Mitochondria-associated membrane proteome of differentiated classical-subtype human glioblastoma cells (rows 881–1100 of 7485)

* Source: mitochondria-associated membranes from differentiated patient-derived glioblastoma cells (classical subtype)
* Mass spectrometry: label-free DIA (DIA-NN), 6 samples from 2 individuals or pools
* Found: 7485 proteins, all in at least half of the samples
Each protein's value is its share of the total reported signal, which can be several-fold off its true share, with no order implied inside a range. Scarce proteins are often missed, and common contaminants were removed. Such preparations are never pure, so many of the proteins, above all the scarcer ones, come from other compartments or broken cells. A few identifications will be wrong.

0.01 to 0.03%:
gene,description,known location
ABCC1,Multidrug resistance-associated protein 1,cell membrane and basolateral cell membrane
ABCF1,ATP-binding cassette sub-family F member 1,cytoplasm and nucleus
ABCF2,ATP-binding cassette sub-family F member 2,
ABHD12,Lysophosphatidylserine lipase ABHD12,endoplasmic reticulum
ABHD16A,Phosphatidylserine lipase ABHD16A,membrane
ACADSB,"Short/branched chain specific acyl-CoA dehydrogenase, mitochondrial",mitochondrion
ACOT8,Acyl-coenzyme A thioesterase 8,peroxisome
ACTR2,Actin-related protein 2,cytoplasm and cytoskeleton
ADD1,Alpha-adducin,cytoplasm and cytoskeleton
AHCYL1,S-adenosylhomocysteine hydrolase-like protein 1,endoplasmic reticulum and cytoplasm
AK3,"GTP:AMP phosphotransferase AK3, mitochondrial",mitochondrion
ALDH4A1,"Delta-1-pyrroline-5-carboxylate dehydrogenase, mitochondrial",mitochondrion
ALDH9A1,4-trimethylaminobutyraldehyde dehydrogenase,cytoplasm and cytosol
ALG1,Chitobiosyldiphosphodolichol beta-mannosyltransferase,endoplasmic reticulum
ALG5,Dolichyl-phosphate beta-glucosyltransferase,endoplasmic reticulum
ANO6,Anoctamin-6,cell membrane
AP2A2,AP-2 complex subunit alpha-2,cell membrane and membrane
APOO,MICOS complex subunit MIC26,mitochondrion and secreted
APP,Amyloid-beta precursor protein,cell membrane and membrane
ARF3/ARF1,ADP-ribosylation factor 3,Golgi and cytoplasm
ARPC1B,Actin-related protein 2/3 complex subunit 1B,cytoplasm and cytoskeleton
ARPC2,Actin-related protein 2/3 complex subunit 2,cytoplasm and cytoskeleton
ARPC4,Actin-related protein 2/3 complex subunit 4,cytoplasm and cytoskeleton
ATP5MK,"ATP synthase F(0) complex subunit k, mitochondrial",mitochondrion
AUP1,Lipid droplet-regulating VLDL assembly factor AUP1,endoplasmic reticulum and lipid droplet
AXL,Tyrosine-protein kinase receptor UFO,cell membrane
BAIAP2L1,BAR/IMD domain-containing adapter protein 2-like 1,cytoplasm and cytoskeleton
BANF1,Barrier-to-autointegration factor,nucleus and chromosome
BCAP29,B-cell receptor-associated protein 29,endoplasmic reticulum
BCAT2,"Branched-chain-amino-acid aminotransferase, mitochondrial",mitochondrion
CACNA2D1,Voltage-dependent calcium channel subunit alpha-2/delta-1,membrane and cell membrane
CAND1,Cullin-associated NEDD8-dissociated protein 1,cytoplasm and nucleus
CAPZA2,F-actin-capping protein subunit alpha-2,
CHID1,Chitinase domain-containing protein 1,secreted and lysosome
CHMP6,Charged multivesicular body protein 6,endomembrane system and endosome membrane
CLCC1,Chloride channel CLIC-like protein 1,endoplasmic reticulum
CLPB,Mitochondrial disaggregase,mitochondrion
CORO1B,Coronin-1B,cytoplasm and cytoskeleton
COX5A,"Cytochrome c oxidase subunit 5A, mitochondrial",mitochondrion
CPA4,Carboxypeptidase A4,secreted
CPNE3,Copine-3,nucleus and cytoplasm
CPOX,"Oxygen-dependent coproporphyrinogen-III oxidase, mitochondrial",mitochondrion
CPT2,"Carnitine O-palmitoyltransferase 2, mitochondrial",mitochondrion
CYFIP1,Cytoplasmic FMR1-interacting protein 1,cytoplasm and perinuclear region
CYP51A1,Lanosterol 14-alpha demethylase,endoplasmic reticulum and microsome membrane
DARS2,"Aspartate--tRNA ligase, mitochondrial",mitochondrion
DBT,"Lipoamide acyltransferase component of branched-chain alpha-keto acid dehydrogenase complex, mitochondrial",mitochondrion
DCBLD2,"Discoidin, CUB and LCCL domain-containing protein 2",membrane
DDX39B,Spliceosome RNA helicase DDX39B,nucleus and cytoplasm
DIDO1,Death-inducer obliterator 1,cytoplasm and nucleus
DNAJA1,DnaJ homolog subfamily A member 1,membrane and cytoplasm
DNAJC11,DnaJ homolog subfamily C member 11,mitochondrion
DNAJC9,DnaJ homolog subfamily C member 9,nucleus and cytoplasm
DST,Dystonin,cytoplasm and cytoskeleton
ECE1,Endothelin-converting enzyme 1,cell membrane
EHD1,EH domain-containing protein 1,recycling endosome membrane and early endosome membrane
EI24,Etoposide-induced protein 2.4 homolog,nucleus and cytoplasm
EIF3A,Eukaryotic translation initiation factor 3 subunit A,cytoplasm
EIF3B,Eukaryotic translation initiation factor 3 subunit B,cytoplasm and stress granule
ELP5,Elongator complex protein 5,nucleus and cytoplasm
EMC2,ER membrane protein complex subunit 2,endoplasmic reticulum
ENAH,Protein enabled homolog,cytoplasm and cytoskeleton
ERAP1,Endoplasmic reticulum aminopeptidase 1,endoplasmic reticulum
ERGIC2,Endoplasmic reticulum-Golgi intermediate compartment protein 2,endoplasmic reticulum and Golgi
ERGIC3,Endoplasmic reticulum-Golgi intermediate compartment protein 3,endoplasmic reticulum and Golgi
ETF1,Eukaryotic peptide chain release factor subunit 1,cytoplasm
EWSR1,RNA-binding protein EWS,nucleus and cytoplasm
FAR1,Fatty acyl-CoA reductase 1,peroxisome
FDFT1,Squalene synthase,endoplasmic reticulum
FKBP3,Peptidyl-prolyl cis-trans isomerase FKBP3,nucleus
FUBP3,Far upstream element-binding protein 3,nucleus
FXR1,RNA-binding protein FXR1,cytoplasm and cytoplasmic ribonucleoprotein granule
GALNT7,N-acetylgalactosaminyltransferase 7,Golgi
GAP43,Neuromodulin,cell membrane and cell projection
GATD3,"Glutamine amidotransferase-like class 1 domain-containing protein 3, mitochondrial",mitochondrion
GIT1,ARF GTPase-activating protein GIT1,cytoplasm and synapse
GOLGA2,Golgin subfamily A member 2,Golgi and endoplasmic reticulum
GOLGA4,Golgin subfamily A member 4,cytoplasm and Golgi
GOLM2,Protein GOLM2,membrane
GOSR1,Golgi SNAP receptor complex member 1,Golgi
GOSR2,Golgi SNAP receptor complex member 2,Golgi and endoplasmic reticulum
GPC4,Glypican-4,cell membrane and secreted
GRPEL1,"GrpE protein homolog 1, mitochondrial",mitochondrion
HDAC2,Histone deacetylase 2,nucleus and cytoplasm
HEXB,Beta-hexosaminidase subunit beta,lysosome and cytoplasmic vesicle
HIGD1A,"HIG1 domain family member 1A, mitochondrial",mitochondrion
HINT2,Adenosine 5'-monophosphoramidase HINT2,mitochondrion
HIP1,Huntingtin-interacting protein 1,cytoplasm and nucleus
HMGB2,High mobility group protein B2,nucleus and chromosome
HSDL2,Hydroxysteroid dehydrogenase-like protein 2,peroxisome and mitochondrion
ILK,Scaffold protein ILK,cell junction and focal adhesion
ITGA5,Integrin alpha-5,cell membrane and cell junction
IVD,"Isovaleryl-CoA dehydrogenase, mitochondrial",mitochondrion
KDM5A,Lysine-specific demethylase 5A,nucleus and nucleolus
KHDRBS3,"KH domain-containing, RNA-binding, signal transduction-associated protein 3",nucleus
KIF4A,Chromosome-associated kinesin KIF4A,nucleus and cytoplasm
KIRREL1,Kin of IRRE-like protein 1,cell membrane
KPNA2,Importin subunit alpha-1,cytoplasm and nucleus
LAMC1,Laminin subunit gamma-1,secreted and extracellular space
LARP1,La-related protein 1,cytoplasm and cytoplasmic granule
LGALS3,Galectin-3,cytoplasm and nucleus
LIN7C,Protein lin-7 homolog C,cell membrane and basolateral cell membrane
LNPEP,Leucyl-cystinyl aminopeptidase,cell membrane and secreted
LRPAP1,Alpha-2-macroglobulin receptor-associated protein,rough endoplasmic reticulum lumen and endoplasmic reticulum
LUM,Lumican,secreted and extracellular space
MAVS,Mitochondrial antiviral-signaling protein,mitochondrion and peroxisome
MCU,"Calcium uniporter protein, mitochondrial",mitochondrion
MFN2,Mitofusin-2,mitochondrion
MGAT4B,"Alpha-1,3-mannosyl-glycoprotein 4-beta-N-acetylglucosaminyltransferase B",Golgi
MIA3,Transport and Golgi organization protein 1 homolog,endoplasmic reticulum
MMUT,"Methylmalonyl-CoA mutase, mitochondrial",mitochondrion and cytoplasm
MORC3,MORC family CW-type zinc finger protein 3,nucleus and nucleoplasm
MRPL9,Large ribosomal subunit protein bL9m,mitochondrion
MRPS31,Small ribosomal subunit protein mS31,mitochondrion
MTHFD2,"Bifunctional methylenetetrahydrofolate dehydrogenase/cyclohydrolase, mitochondrial",mitochondrion
MTX1,Metaxin-1,membrane and mitochondrion
MVP,Major vault protein,cytoplasm and nucleus
NAP1L1,Nucleosome assembly protein 1-like 1,nucleus and melanosome
NARS1,"Asparagine--tRNA ligase, cytoplasmic",cytoplasm
NDUFA9,"NADH dehydrogenase [ubiquinone] 1 alpha subcomplex subunit 9, mitochondrial",mitochondrion
NDUFB11,"NADH dehydrogenase [ubiquinone] 1 beta subcomplex subunit 11, mitochondrial",mitochondrion
NDUFS3,"NADH dehydrogenase [ubiquinone] iron-sulfur protein 3, mitochondrial",mitochondrion
NES,Nestin,
NF2,Merlin,cell projection and filopodium membrane
NFS1,Cysteine desulfurase,mitochondrion and cytoplasm
NRP1,Neuropilin-1,secreted and mitochondrion
NUCB1,Nucleobindin-1,Golgi and cytoplasm
NUP155,Nuclear pore complex protein Nup155,nucleus and nuclear pore complex
NUP205,Nuclear pore complex protein Nup205,nucleus and nuclear pore complex
NUP210,Nuclear pore membrane glycoprotein 210,nucleus and nuclear pore complex
NUP58,Nucleoporin p58/p45,nucleus and nuclear pore complex
NUP98,Nuclear pore complex protein Nup98-Nup96,nucleus and nuclear pore complex
OCIAD2,OCIA domain-containing protein 2,endosome and mitochondrion
OSBPL8,Oxysterol-binding protein-related protein 8,endoplasmic reticulum and nucleus
OXCT1,"Succinyl-CoA:3-ketoacid coenzyme A transferase 1, mitochondrial",mitochondrion
PBXIP1,Pre-B-cell leukemia transcription factor-interacting protein 1,cytoplasm and cytoskeleton
PDCD6IP,Programmed cell death 6-interacting protein,cytoplasm and cytosol
PDS5B,Sister chromatid cohesion protein PDS5 homolog B,nucleus
PEX14,Peroxisomal membrane protein PEX14,peroxisome
PIPOX,Peroxisomal sarcosine oxidase,peroxisome
PLSCR3,Phospholipid scramblase 3,mitochondrion and nucleus
PLXNB2,Plexin-B2,cell membrane
PNPT1,"Polyribonucleotide nucleotidyltransferase 1, mitochondrial",cytoplasm and mitochondrion
POLDIP2,Polymerase delta-interacting protein 2,mitochondrion and nucleus
POLR1C,DNA-directed RNA polymerases I and III subunit RPAC1,nucleus and nucleolus
POSTN,Periostin,Golgi and secreted
PPP1R12A,Protein phosphatase 1 regulatory subunit 12A,cytoplasm and cytoskeleton
PPP1R18,Phostensin,cytoplasm and cytoskeleton
PPP1R9B,Neurabin-2,cytoplasm and cytoskeleton
PREB,Guanine nucleotide-exchange factor SEC12,endoplasmic reticulum and nucleus
PRPF19,Pre-mRNA-processing factor 19,nucleus and nucleoplasm
PYCR2,Pyrroline-5-carboxylate reductase 2,cytoplasm and mitochondrion
RAB33B,Ras-related protein Rab-33B,Golgi and preautophagosomal structure membrane
RAB8B,Ras-related protein Rab-8B,cell membrane and cytoplasmic vesicle
RAD50,DNA repair protein RAD50,nucleus and chromosome
RAE1,mRNA export factor RAE1,cytoplasm and nucleus
RBBP4,Histone-binding protein RBBP4,nucleus and chromosome
RCC2,Protein RCC2,nucleus and nucleolus
RETSAT,"All-trans-retinol 13,14-reductase",endoplasmic reticulum
RFTN1,Raftlin,cell membrane and cytoplasm
RHOC,Rho-related GTP-binding protein RhoC,cell membrane and cleavage furrow
RHOT2,Mitochondrial Rho GTPase 2,mitochondrion
RMDN3,Regulator of microtubule dynamics protein 3,mitochondrion and cytoplasm
ROCK1,Rho-associated protein kinase 1,cytoplasm and cytoskeleton
RPS17,Small ribosomal subunit protein eS17,cytoplasm and nucleus
RPS23,Small ribosomal subunit protein uS12,cytoplasm and cytosol
RRAS,Ras-related protein R-Ras,cell membrane
RSL1D1,Ribosomal L1 domain-containing protein 1,nucleus and nucleolus
RUVBL1,RuvB-like 1,nucleus and nucleoplasm
SACM1L,Phosphatidylinositol-3-phosphatase SAC1,endoplasmic reticulum and Golgi
SARS1,"Serine--tRNA ligase, cytoplasmic",cytoplasm and nucleus
SCAMP1,Secretory carrier-associated membrane protein 1,Golgi and recycling endosome membrane
SCAMP3,Secretory carrier-associated membrane protein 3,membrane
SCAMP4,Secretory carrier-associated membrane protein 4,membrane
SCD,Stearoyl-CoA desaturase,endoplasmic reticulum
SCO1,"Protein SCO1 homolog, mitochondrial",mitochondrion
SDF4,45 kDa calcium-binding protein,Golgi and cytoplasm
SEPTIN8,Septin-8,cytoplasm and cytoskeleton
SERBP1,SERPINE1 mRNA-binding protein 1,cytoplasm and nucleus
SF3B1,Splicing factor 3B subunit 1,nucleus
SF3B3,Splicing factor 3B subunit 3,nucleus
SF3B4,Splicing factor 3B subunit 4,nucleus
SGTB,Small glutamine-rich tetratricopeptide repeat-containing protein beta,
SLC25A12,"Electrogenic aspartate/glutamate antiporter SLC25A12, mitochondrial",mitochondrion
SLC44A1,Choline transporter-like protein 1,cell membrane and mitochondrion
SLC44A2,Choline transporter-like protein 2,cell membrane and mitochondrion
SLC7A1,High affinity cationic amino acid transporter 1,cell membrane
SLIRP,"SRA stem-loop-interacting RNA-binding protein, mitochondrial",mitochondrion and nucleus
SMARCA1,SWI/SNF-related matrix-associated actin-dependent regulator of chromatin subfamily A member 1,nucleus and chromosome
SMC4,Structural maintenance of chromosomes protein 4,nucleus and cytoplasm
SNTB2,Beta-2-syntrophin,membrane and cytoplasmic vesicle
SOAT1,Sterol O-acyltransferase 1,endoplasmic reticulum
SQSTM1,Sequestosome-1,cytoplasmic vesicle and autophagosome
SRP14,Signal recognition particle 14 kDa protein,cytoplasm
STAG2,Cohesin subunit SA-2,nucleus and chromosome
STEAP3,Metalloreductase STEAP3,endosome membrane
STRBP,Spermatid perinuclear RNA-binding protein,cytoplasm
TBRG4,FAST kinase domain-containing protein 4,mitochondrion
TGFBI,Transforming growth factor-beta-induced protein ig-h3,secreted and extracellular space
TGM2,Protein-glutamine gamma-glutamyltransferase 2,cytoplasm and cytosol
TJP1,Tight junction protein 1,cell membrane and cell junction
TM9SF1,Transmembrane 9 superfamily member 1,lysosome and cytoplasmic vesicle
TMEM123,Porimin,membrane
TMEM126A,Transmembrane protein 126A,mitochondrion
TMEM245,Transmembrane protein 245,membrane
TMEM41B,Transmembrane protein 41B,endoplasmic reticulum and endomembrane system
TMT1A,Thiol S-methyltransferase TMT1A,lipid droplet and endoplasmic reticulum
TOR1A,Torsin-1A,endoplasmic reticulum and nucleus
TP53I11,Tumor protein p53-inducible protein 11,membrane
TRA2B,Transformer-2 protein homolog beta,nucleus
TUBA4A,Tubulin alpha-4A chain,cytoplasm and cytoskeleton
UACA,Uveal autoantigen with coiled-coil domains and ankyrin repeats,nucleus and cytoplasm
UBXN4,UBX domain-containing protein 4,endoplasmic reticulum and nucleus
UQCRH,"Cytochrome b-c1 complex subunit 6, mitochondrial",mitochondrion
VAMP7,Vesicle-associated membrane protein 7,cytoplasmic vesicle and secretory vesicle membrane
VAT1,Synaptic vesicle membrane protein VAT-1 homolog,cytoplasm and mitochondrion
VKORC1,Vitamin K epoxide reductase complex subunit 1,endoplasmic reticulum
YARS2,"Tyrosine--tRNA ligase, mitochondrial",mitochondrion
YWHAG,14-3-3 protein gamma,cytoplasm and cytosol
YY1,Transcriptional repressor protein YY1,nucleus